## cyc-1 – Cytochrome c in Neurospora crassa [P00048]

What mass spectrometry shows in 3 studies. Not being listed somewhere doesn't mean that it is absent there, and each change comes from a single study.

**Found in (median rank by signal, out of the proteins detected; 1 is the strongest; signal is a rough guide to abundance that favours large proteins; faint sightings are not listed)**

  cultured cells; rank 140 of 3200 (2 studies, 120 to 160)
  conidia; rank 460 of 3600 (1 study)
  mycelium; rank 840 of 3600 (1 study)